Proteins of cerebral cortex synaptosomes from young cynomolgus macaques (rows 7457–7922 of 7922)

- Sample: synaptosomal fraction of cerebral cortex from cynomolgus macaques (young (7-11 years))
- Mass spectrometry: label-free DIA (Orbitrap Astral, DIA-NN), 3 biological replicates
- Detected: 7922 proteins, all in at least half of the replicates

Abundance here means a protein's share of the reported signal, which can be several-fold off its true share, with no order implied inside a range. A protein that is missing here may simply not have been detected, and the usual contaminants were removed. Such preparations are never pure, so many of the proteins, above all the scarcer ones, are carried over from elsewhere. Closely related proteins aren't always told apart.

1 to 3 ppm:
- A0A2K5TS24 (NADH dehydrogenase [ubiquinone] 1 beta subcomplex subunit 8, mitochondrial)
- A0A2K5TV09 (Caspase recruitment domain-containing protein 8)
- A0A2K5U138 (Bone marrow stromal antigen 2)
- A0A2K5U7J8 (Ig-like domain-containing protein)
- A0A2K5USW8 (Bromodomain-containing protein 4)
- A0A2K5UWH4 (Coiled-coil domain-containing protein 85C)
- A0A2K5UWH6 (AP complex subunit sigma)
- A0A2K5V2S1 (WD repeat-containing protein 60)
- A0A2K5VD51 (Uncharacterized protein)
- A0A2K5VSI5 (DNA-directed RNA polymerases I and III subunit RPAC2)
- A0A2K5VWQ2 (KASH5-like coiled-coil domain-containing protein)
- A0A2K5VXG7 (RRM domain-containing protein)
- A0A2K5W550 (EF-hand domain-containing protein)
- A0A2K5WIC5 (40S ribosomal protein S24)
- A0A2K5WJV8 (Mitogen-activated protein kinase 14)
- A0A7N9CD76 (PH domain-containing protein)
- A0A7N9CH34 (MHC class I protein)
- A0A7N9CQU9 (Caspase recruitment domain-containing protein 8)
- A0A7N9CWM9 (HERC2)
- A0A7N9CXG2 (Protein chibby homolog 1)
- A0A7N9D509 (Ras-related protein Rab-20)
- ABCC10 (ATP binding cassette subfamily C member 10)
- ABHD3 (Abhydrolase domain containing 3, phospholipase)
- ABTB1 (Ankyrin repeat and BTB domain containing 1)
- ADAMTS4 (A disintegrin and metalloproteinase with thrombospondin motifs 4)
- ADAT2 (tRNA-specific adenosine deaminase 2)
- AKAP7 (A-kinase anchoring protein 7)
- AMOTL2 (Angiomotin like 2)
- ANKDD1A (Ankyrin repeat and death domain-containing protein 1A)
- ANKRD13C (Ankyrin repeat domain 13C)
- ANKRD52 (Ankyrin repeat domain 52)
- APCS (Pentraxin family member)
- APPBP2 (Amyloid beta precursor protein binding protein 2)
- ARAP3 (ArfGAP with RhoGAP domain, ankyrin repeat and PH domain 3)
- ARMCX6 (Armadillo repeat containing X-linked 6)
- ATP11C (Phospholipid-transporting ATPase)
- ATP8B2 (Phospholipid-transporting ATPase)
- ATXN3 (ubiquitinyl hydrolase 1)
- AVIL (Advillin)
- AZGP1 (Alpha-2-glycoprotein 1, zinc-binding)
- B3GNT2 (Hexosyltransferase)
- B4GALT6 (Beta-1,4-galactosyltransferase)
- BCAR3 (Breast cancer anti-estrogen resistance protein 3 homolog)
- BDNF (Brain-derived neurotrophic factor)
- BFAR (Bifunctional apoptosis regulator)
- BUD31 (Protein BUD31 homolog)
- C2orf15 (Chromosome 2 open reading frame 15)
- C7 (Complement C7)
- CACUL1 (CDK2 associated cullin domain 1)
- CAPN10 (Calpain-10)
- CD58 (CD58 molecule)
- CEBPZOS (CEBPZ opposite strand)
- CEMIP (Cell migration inducing hyaluronidase 1)
- CERCAM (Cerebral endothelial cell adhesion molecule)
- CERK (Ceramide kinase)
- CHIT1 (chitinase)
- CHKA (ethanolamine kinase)
- CHRM2 (Muscarinic acetylcholine receptor)
- CHRM4 (Muscarinic acetylcholine receptor)
- CLOCK (Circadian locomoter output cycles protein kaput)
- COLEC12 (Collectin-12)
- CRYGS (Gamma-crystallin S)
- CSF1R (receptor protein-tyrosine kinase)
- CTSS (Cathepsin S)
- CYP20A1 (Cytochrome P450 family 20 subfamily A member 1)
- CYP4V2 (Cytochrome P450 family 4 subfamily V member 2)
- DCTPP1 (dCTP pyrophosphatase 1)
- DMAP1 (DNA methyltransferase 1 associated protein 1)
- DNAAF2 (Protein kintoun)
- DTNBP1 (Dystrobrevin binding protein 1)
- DYM (Dymeclin)
- DYRK1B (dual-specificity kinase)
- EGM_06029 (DNA polymerase delta subunit 3)
- EIF2AK3 (PRKR-like endoplasmic reticulum kinase)
- EIF2AK4 (Eukaryotic translation initiation factor 2-alpha kinase 1)
- EIF4EBP2 (Eukaryotic translation initiation factor 4E binding protein 2)
- ELOVL5 (Very long chain fatty acid elongase 5)
- ENTREP1 (Endosomal transmembrane epsin interactor 1)
- EVI2B (Ecotropic viral integration site 2B)
- EYA4 (Eyes absent homolog)
- FAAP100 (FA core complex associated protein 100)
- FAM114A1 (Family with sequence similarity 114 member A1)
- FAM3A (FAM3 metabolism regulating signaling molecule A)
- FARP2 (FERM, ARH/RhoGEF and pleckstrin domain protein 2)
- FAS (Tumor necrosis factor receptor superfamily member 6)
- FBXO38 (F-box protein 38)
- FBXW7 (F-box and WD repeat domain containing 7)
- FCGRT (IgG receptor FcRn large subunit p51)
- FCHSD1 (FCH and double SH3 domains 1)
- FHOD1 (Formin homology 2 domain containing 1)
- FNIP1 (Folliculin interacting protein 1)
- FNIP2 (Folliculin interacting protein 2)
- G6PC3 (Glucose-6-phosphatase)
- G7NZ54 (5-hydroxytryptamine receptor 1F)
- GBP7 (Guanylate binding protein 7)
- GPAM (Glycerol-3-phosphate acyltransferase 1, mitochondrial)
- GPR34 (Probable G-protein coupled receptor 34)
- GRB14 (Growth factor receptor bound protein 14)
- GRIK4 (Glutamate receptor)
- GSTCD (Glutathione S-transferase C-terminal domain-containing protein)
- GTF2E2 (Transcription initiation factor IIE subunit beta)
- GTF2H4 (General transcription factor IIH subunit 4)
- GTF3C2 (General transcription factor IIIC subunit 2)
- GUCD1 (Guanylyl cyclase domain containing 1)
- GXYLT1 (Glucoside xylosyltransferase 1)
- HEATR5A (HEAT repeat containing 5A)
- HK3 (hexokinase)
- HMBOX1 (Homeobox containing 1)
- HMCES (Abasic site processing protein HMCES)
- IFI44L (Interferon induced protein 44 like)
- IL4I1 (Amine oxidase)
- IL4R (Interleukin-4 receptor subunit alpha)
- IMMP1L (Mitochondrial inner membrane protease subunit)
- INTS3 (Integrator complex subunit 3)
- INTS6 (Integrator complex subunit 6)
- ITGA11 (Integrin subunit alpha 11)
- JMJD6 (Bifunctional arginine demethylase and lysyl-hydroxylase JMJD6)
- KAT8 (Histone acetyltransferase)
- KCNF1 (Potassium voltage-gated channel modifier subfamily F member 1)
- KCNH2 (Potassium voltage-gated channel subfamily H member 2)
- KCNH3 (Potassium voltage-gated channel subfamily H member 3)
- KCNJ2 (Inward rectifier potassium channel 2)
- KCNN3 (Potassium calcium-activated channel subfamily N member 3)
- KIAA0232 (KIAA0232)
- KICS2 (KICSTOR subunit 2)
- KLHDC2 (Kelch domain containing 2)
- KPNA5 (Importin subunit alpha)
- LBR (Delta(14)-sterol reductase LBR)
- LHFPL6 (LHFPL tetraspan subfamily member 6)
- LIPT1 (Lipoyltransferase 1)
- LTBR (Lymphotoxin beta receptor)
- MAGED2 (MAGE family member D2)
- MAP3K2 (Mitogen-activated protein kinase kinase kinase 2)
- MAP3K20 (Mitogen-activated protein kinase kinase kinase 20)
- MAPKAP1 (Target of rapamycin complex 2 subunit MAPKAP1)
- MARCHF7 (RING-type E3 ubiquitin transferase)
- MBTPS2 (Membrane-bound transcription factor site-2 protease)
- MED17 (Mediator of RNA polymerase II transcription subunit 17)
- MED28 (Mediator of RNA polymerase II transcription subunit 28)
- MED4 (Mediator of RNA polymerase II transcription subunit 4)
- MEN1 (Menin)
- METRNL (Meteorin-like protein)
- METTL14 (N6-adenosine-methyltransferase non-catalytic subunit)
- MGARP (Mitochondria localized glutamic acid rich protein)
- MICU2 (Mitochondrial calcium uptake 2)
- MID2 (RING-type E3 ubiquitin transferase)
- MRTO4 (Ribosome assembly factor mrt4)
- MTA3 (Metastasis associated 1 family member 3)
- MTMR8 (phosphatidylinositol-3-phosphatase)
- MTTP (Microsomal triglyceride transfer protein large subunit)
- MTUS1 (Microtubule associated scaffold protein 1)
- NAP1L2 (Nucleosome assembly protein 1 like 2)
- NAT1 (arylamine N-acetyltransferase)
- NAT10 (RNA cytidine acetyltransferase)
- NFIC (Nuclear factor 1)
- NGFR (Nerve growth factor receptor)
- NINJ1 (Ninjurin 1)
- NME6 (Nucleoside diphosphate kinase)
- NOSIP (Nitric oxide synthase-interacting protein)
- NPHP1 (Nephrocystin 1)
- NPY1R (Neuropeptide Y receptor type 1)
- NR2F1 (Nuclear receptor subfamily 2 group F member 1)
- NUP85 (Nuclear pore complex protein Nup85)
- OAS1 (2'-5' oligoadenylate synthase)
- ORC3 (Origin recognition complex subunit 3)
- ORMDL1 (ORM1-like protein)
- OSBPL5 (Oxysterol-binding protein)
- OSBPL7 (Oxysterol-binding protein)
- PAQR3 (Progestin and adipoQ receptor family member 3)
- PARL (Presenilin-associated rhomboid-like protein, mitochondrial)
- PARN (Poly(A)-specific ribonuclease PARN)
- PARVB (Parvin beta)
- PASK (non-specific serine/threonine protein kinase)
- PDGFRA (Platelet-derived growth factor receptor alpha)
- PDS5A (PDS5 cohesin associated factor A)
- PDSS2 (Decaprenyl diphosphate synthase subunit 2)
- PELP1 (Proline-, glutamic acid- and leucine-rich protein 1)
- PEX7 (Peroxin-7)
- PIK3AP1 (Phosphoinositide-3-kinase adaptor protein 1)
- PIK3C2B (Phosphatidylinositol-4-phosphate 3-kinase catalytic subunit type 2 beta)
- PIP5K1B (Phosphatidylinositol-4-phosphate 5-kinase type 1 beta)
- PLEK (Pleckstrin)
- PLOD1 (Procollagen-lysine,2-oxoglutarate 5-dioxygenase 1)
- PLOD2 (procollagen-lysine 5-dioxygenase)
- POLR1E (RNA polymerase I subunit E)
- PPP1R10 (Serine/threonine-protein phosphatase 1 regulatory subunit 10)
- PRKCQ (Protein kinase C)
- PRORP (Mitochondrial ribonuclease P catalytic subunit)
- PSEN2 (Presenilin)
- PTPDC1 (Protein tyrosine phosphatase domain containing 1)
- PYCR1 (Pyrroline-5-carboxylate reductase)
- QflA-11381 (Uncharacterized protein C11orf87 homolog)
- RAI1 (Retinoic acid induced 1)
- RASGRP1 (RAS guanyl-releasing protein 1)
- RASSF2 (Ras association domain family member 2)
- RBM27 (RNA binding motif protein 27)
- RECK (Reversion inducing cysteine rich protein with kazal motifs)
- RECQL5 (DNA 3'-5' helicase)
- REEP3 (Receptor expression-enhancing protein)
- RENBP (N-acylglucosamine 2-epimerase)
- RERG (small monomeric GTPase)
- RFC3 (Brain cDNA, clone: QnpA-15666, similar to human replication factor C (activator 1) 3, 38kDa (RFC3),transcript variant 1)
- RFT1 (Protein RFT1 homolog)
- RITA1 (RBPJ-interacting and tubulin-associated protein 1)
- RNF128 (Ring finger protein 128)
- RNF180 (Ring finger protein 180)
- RRP15 (RRP15-like protein)
- RXRB (Retinoid X receptor beta)
- SCN7A (Sodium voltage-gated channel alpha subunit 7)
- SDC2 (Syndecan)
- SDS (L-serine ammonia-lyase)
- SEC14L5 (SEC14 like lipid binding 5)
- SELENON (Selenoprotein N)
- SELENOS (Selenoprotein S)
- SETMAR (Histone-lysine N-methyltransferase SETMAR)
- SETX (Senataxin)
- SHROOM3 (Shroom family member 3)
- SIGMAR1 (Sigma non-opioid intracellular receptor 1)
- SKI (Ski oncogene)
- SLC15A4 (Solute carrier family 15 member 4)
- SLC18B1 (Solute carrier family 18 member B1)
- SLC25A15 (Solute carrier family 25 member 15)
- SLC25A30 (Kidney mitochondrial carrier protein 1)
- SLC25A35 (Solute carrier family 25 member 35)
- SLC30A7 (Zinc transporter)
- SLC35D3 (Solute carrier family 35 member D3)
- SLC47A1 (Solute carrier family 47 member 1)
- SLC66A2 (Solute carrier family 66 member 2)
- SLC7A6 (Y+L amino acid transporter 2)
- SLCO1C1 (Solute carrier organic anion transporter family member 1C1)
- SLCO2B1 (Solute carrier organic anion transporter family member)
- SLU7 (Pre-mRNA-splicing factor SLU7)
- SMURF1 (E3 ubiquitin-protein ligase)
- SMURF2 (E3 ubiquitin-protein ligase)
- SOBP (Sine oculis binding protein homolog)
- SOWAHB (Sosondowah ankyrin repeat domain family member B)
- ST3GAL4 (ST3 beta-galactoside alpha-2,3-sialyltransferase 4)
- ST8SIA1 (Alpha-N-acetylneuraminide alpha-2,8-sialyltransferase)
- ST8SIA5 (ST8 alpha-N-acetyl-neuraminide alpha-2,8-sialyltransferase 5)
- STK26 (non-specific serine/threonine protein kinase)
- STXBP4 (Syntaxin binding protein 4)
- STYK1 (Serine/threonine/tyrosine kinase 1)
- SUSD3 (Sushi domain containing 3)
- TBC1D14 (TBC1 domain family member 14)
- TCF4 (Transcription factor 4)
- TERF2 (Telomeric repeat-binding factor)
- THOC6 (THO complex subunit 6)
- TICAM1 (TIR domain-containing adapter molecule 1)
- TLR1 (Toll-like receptor 1)
- TM2D2 (TM2 domain-containing protein 2)
- TM6SF1 (Transmembrane 6 superfamily member 1)
- TMC6 (Transmembrane channel-like protein)
- TMEM120B (Transmembrane protein 120B)
- TMEM127 (Transmembrane protein 127)
- TMEM168 (Transmembrane protein 168)
- TMEM176B (Transmembrane protein 176B)
- TMEM222 (Transmembrane protein 222)
- TMEM53 (Transmembrane protein 53)
- TNFRSF6B (TNF receptor superfamily member 6b)
- TPST1 (Protein-tyrosine sulfotransferase)
- TRABD (TraB domain containing)
- TREX1 (exodeoxyribonuclease III)
- TRIL (TLR4 interactor with leucine rich repeats)
- TRIM22 (TRIM5alpha)
- TRIM62 (Tripartite motif containing 62)
- TRIT1 (tRNA isopentenyltransferase 1)
- TRPC4AP (Transient receptor potential cation channel subfamily C member 4 associated protein)
- TRPM2 (Transient receptor potential cation channel subfamily M member 2)
- TTC21B (Tetratricopeptide repeat domain 21B)
- TTI1 (TELO2 interacting protein 1)
- URGCP (Upregulator of cell proliferation)
- VSIR (V-set immunoregulatory receptor)
- WBP4 (WW domain binding protein 4)
- WDFY4 (WDFY family member 4)
- YEATS2 (YEATS domain containing 2)
- ZCCHC3 (Zinc finger CCHC-type containing 3)
- ZDHHC14 (Palmitoyltransferase)
- ZDHHC9 (Palmitoyltransferase)
- ZMYM2 (Zinc finger MYM-type containing 2)
- ZNF24 (Zinc finger protein 24)
- ZNF483 (Zinc finger protein 483)

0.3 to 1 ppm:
- A0A2K5UAL1 (Protein NRDE2 homolog)
- A0A2K5V5B9 (Chitobiosyldiphosphodolichol beta-mannosyltransferase)
- A0A2K5VGL0 (Galectin)
- A0A2K5VR93 (DNA-3-methyladenine glycosylase II)
- A0A2K5W5K0 (PLC-beta PH domain-containing protein)
- A0A2K5W8Z2 (NAD-dependent epimerase/dehydratase domain-containing protein)
- A0A2K5WVA6 (Asc-type amino acid transporter 1)
- A0A7N9CM43 (G-protein coupled receptors family 1 profile domain-containing protein)
- A0A7N9CRQ3 (Uncharacterized protein)
- A0A7N9CVY5 (TFIIS N-terminal domain-containing protein)
- A0A7N9CYX9 (BMP-2-inducible protein kinase C-terminal domain-containing protein)
- A0A7N9D7C6 (Ig-like domain-containing protein)
- A0A7N9ICV4 (DNA-3-methyladenine glycosylase II)
- ADAMTS8 (ADAM metallopeptidase with thrombospondin type 1 motif 8)
- ADCY7 (Adenylate cyclase type 7)
- AEBP1 (AE binding protein 1)
- AHSG (Alpha-2-HS-glycoprotein)
- ARHGAP18 (Rho GTPase activating protein 18)
- ARHGEF3 (Rho guanine nucleotide exchange factor 3)
- ARSL (Arylsulfatase L)
- ATM (Serine-protein kinase ATM)
- ATP9B (Phospholipid-transporting ATPase)
- AXIN1 (Axin-1)
- BACH1 (BTB domain and CNC homolog 1)
- BRD8 (Bromodomain containing 8)
- BTK (Tyrosine-protein kinase)
- C16orf89 (Chromosome 16 open reading frame 89)
- C6orf89 (Chromosome 6 open reading frame 89)
- CAAP1 (Caspase activity and apoptosis inhibitor 1)
- CAMKMT (Calmodulin-lysine N-methyltransferase)
- CD8A (T-cell surface glycoprotein CD8 alpha chain)
- CDK6 (Cyclin dependent kinase 6)
- CHRD (Chordin)
- CHRNB2 (Cholinergic receptor nicotinic beta 2 subunit)
- CLN3 (Battenin)
- COX7A2L (Cytochrome c oxidase subunit 7A-related protein, mitochondrial)
- CTNNA3 (Catenin alpha 3)
- CTNNAL1 (Catenin alpha like 1)
- DCAF5 (DDB1 and CUL4 associated factor 5)
- DDX21 (RNA helicase)
- DHX38 (RNA helicase)
- DNAAF9 (Dynein axonemal assembly factor 9)
- DNTTIP1 (Deoxynucleotidyltransferase terminal-interacting protein 1)
- DYSF (Dysferlin)
- EGM_10388 (HTH TFE/IIEalpha-type domain-containing protein)
- EIF1 (Eukaryotic translation initiation factor 1)
- ERICH1 (Glutamate rich 1)
- EXOSC10 (Exosome component 10)
- EXOSC7 (Ribosomal RNA-processing protein 42)
- EXTL1 (Exostosin like glycosyltransferase 1)
- FADS3 (Fatty acid desaturase 3)
- FASTKD3 (FAST kinase domains 3)
- FGD3 (FYVE, RhoGEF and PH domain containing 3)
- FHOD3 (Formin homology 2 domain containing 3)
- FNDC9 (Fibronectin type III domain containing 9)
- G7Q2P3 (Potassium channel voltage dependent Kv4 C-terminal domain-containing protein)
- GALNT14 (Polypeptide N-acetylgalactosaminyltransferase)
- GIMAP7 (GTPase, IMAP family member 7)
- GPRC5C (G protein-coupled receptor class C group 5 member C)
- GRIN2D (Glutamate receptor)
- HCFC2 (Host cell factor C2)
- HEG1 (Heart development protein with EGF like domains 1)
- HHAT (Hedgehog acyltransferase)
- HMGN3 (High mobility group nucleosome-binding domain-containing protein 3)
- IFRD1 (Interferon related developmental regulator 1)
- IFT57 (Intraflagellar transport protein 57 homolog)
- ITIH2 (Inter-alpha-trypsin inhibitor heavy chain 2)
- KATNIP (Katanin interacting protein)
- KBTBD4 (Kelch repeat and BTB domain-containing protein 4)
- KCNV1 (Potassium voltage-gated channel subfamily V member 1)
- KDM5C ([histone H3]-trimethyl-L-lysine(4) demethylase)
- KIF13A (Kinesin family member 13A)
- KIFC3 (Kinesin-like protein)
- LACC1 (Laccase domain containing 1)
- LMBR1 (Limb development membrane protein 1)
- LMF1 (Lipase maturation factor)
- LMOD1 (Leiomodin 1)
- LYVE1 (Lymphatic vessel endothelial hyaluronan receptor 1)
- MACIR (Macrophage immunometabolism regulator)
- MARCHF8 (E3 ubiquitin-protein ligase MARCHF8)
- MED1 (Mediator of RNA polymerase II transcription subunit 1)
- MFSD10 (Major facilitator superfamily domain containing 10)
- MFSD14B (Major facilitator superfamily domain containing 14B)
- MICAL2 (F-actin monooxygenase)
- MKS1 (MKS transition zone complex subunit 1)
- MYO5B (Myosin VB)
- NALF1 (NALCN channel auxiliary factor 1)
- NARF (Nuclear prelamin A recognition factor)
- NCF4 (Neutrophil cytosolic factor 4)
- NELFCD (Negative elongation factor complex member C/D)
- NKD2 (Protein naked cuticle homolog)
- NOP2 (NOP2 nucleolar protein)
- NPNT (Nephronectin)
- NSUN5 (NOP2/Sun RNA methyltransferase 5)
- ORC5 (Origin recognition complex subunit 5)
- OTUD3 (ubiquitinyl hydrolase 1)
- PARP14 (Poly [ADP-ribose] polymerase)
- PARP16 (Poly [ADP-ribose] polymerase)
- PEX26 (Peroxisome assembly protein 26)
- PHF21A (PHD finger protein 21A)
- PIGL (N-acetylglucosaminylphosphatidylinositol deacetylase)
- PLA2G4C (Phospholipase A2 group IVC)
- PLG (Plasminogen)
- PMS1 (PMS1 homolog 1, mismatch repair system component)
- POMT1 (Dolichyl-phosphate-mannose--protein mannosyltransferase)
- PPP4R1 (Protein phosphatase 4 regulatory subunit 1)
- PTAFR (Platelet-activating factor receptor)
- RAB27A (Ras-related protein Rab-27A)
- RALGAPA2 (Ral GTPase activating protein catalytic subunit alpha 2)
- RASD1 (Activator of G-protein signaling 1)
- RASSF8 (Ras association domain family member 8)
- RB1 (RB transcriptional corepressor 1)
- RBM28 (RNA binding motif protein 28)
- RGL1 (Ral guanine nucleotide dissociation stimulator like 1)
- RIF1 (Replication timing regulatory factor 1)
- RNF10 (E3 ubiquitin-protein ligase RNF10)
- RNF19A (RBR-type E3 ubiquitin transferase)
- RNF2 (E3 ubiquitin-protein ligase RING2)
- RPL27 (Large ribosomal subunit protein eL27)
- RRN3 (RRN3 homolog, RNA polymerase I transcription factor)
- RSBN1 (Round spermatid basic protein 1)
- RSRC2 (Arginine/serine-rich coiled-coil protein 2)
- RTP5 (Receptor transporter protein 5 (putative))
- RYBP (RING1 and YY1 binding protein)
- SCAF11 (SR-related CTD associated factor 11)
- SCAP (Sterol regulatory element-binding protein cleavage-activating protein)
- SCARA3 (Scavenger receptor class A member 3)
- SCRT1 (Scratch family transcriptional repressor 1)
- SCUBE1 (Signal peptide, CUB domain and EGF like domain containing 1)
- SGCZ (Sarcoglycan zeta)
- SLBP (Stem-loop binding protein)
- SLC1A5 (Neutral amino acid transporter B(0))
- SLC22A15 (Solute carrier family 22 member 15)
- SLC29A2 (Equilibrative nitrobenzylmercaptopurine riboside-insensitive nucleoside transporter)
- SLC35C2 (Solute carrier family 35 member C2)
- SLC5A5 (Solute carrier family 5 member 5)
- SLC6A13 (Sodium- and chloride-dependent GABA transporter 2)
- SLC9A9 (Sodium/hydrogen exchanger)
- SMARCAL1 (SWI/SNF-related matrix-associated actin-dependent regulator of chromatin subfamily A-like protein 1)
- SMARCD3 (SWI/SNF related, matrix associated, actin dependent regulator of chromatin, subfamily d, member 3)
- SNX33 (Sorting nexin)
- SPDL1 (Protein Spindly)
- ST3GAL3 (ST3 beta-galactoside alpha-2,3-sialyltransferase 3)
- STK38 (Serine/threonine kinase 38)
- STRADB (STE20 related adaptor beta)
- TBC1D19 (TBC1 domain family member 19)
- TBC1D8 (TBC1 domain family member 8)
- TCN2 (Transcobalamin-2)
- TELO2 (Telomere length regulation protein TEL2 homolog)
- TGFB3 (Transforming growth factor beta)
- THEMIS2 (Thymocyte selection associated family member 2)
- TICAM2 (TIR domain-containing adaptor molecule 2)
- TIMM17A (Mitochondrial import inner membrane translocase subunit TIM17)
- TLE4 (TLE family member 4, transcriptional corepressor)
- TMEM208 (Transmembrane protein 208)
- TMEM242 (Transmembrane protein 242)
- TMEM260 (Transmembrane protein 260)
- TMEM39B (Transmembrane protein 39B)
- TMEM62 (Transmembrane protein 62)
- TRERF1 (Transcriptional regulating factor 1)
- TRIM47 (Tripartite motif containing 47)
- TSR1 (Pre-rRNA-processing protein TSR1 homolog)
- TTC27 (Tetratricopeptide repeat protein 27)
- TUT4 (RNA uridylyltransferase)
- TXNDC11 (Thioredoxin domain containing 11)
- TXNIP (Thioredoxin-interacting protein)
- USP34 (ubiquitinyl hydrolase 1)
- VAMP8 (Vesicle-associated membrane protein 8)
- VAV1 (Vav guanine nucleotide exchange factor 1)
- WNT5A (Protein Wnt)
- XPC (XPC complex subunit, DNA damage recognition and repair factor)
- XYLT2 (Xylosyltransferase 2)
- YJU2B (Probable splicing factor YJU2B)
- YTHDC1 (YTH domain-containing family protein)
- ZBED1 (Zinc finger BED-type containing 1)
- ZBTB4 (Zinc finger and BTB domain containing 4)
- ZCCHC2 (Zinc finger CCHC-type containing 2)
- ZEB1 (Zinc finger E-box binding homeobox 1)
- ZFAND3 (Zinc finger AN1-type containing 3)
- ZMYM4 (Zinc finger MYM-type containing 4)
- ZMYND8 (Zinc finger MYND-type containing 8)
- ZNF532 (Zinc finger protein 532)
- ZNF687 (Zinc finger protein 687)

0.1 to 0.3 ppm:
- GPRASP3 (G protein-coupled receptor associated sorting protein 3)
- TGFB1 (Transforming growth factor beta)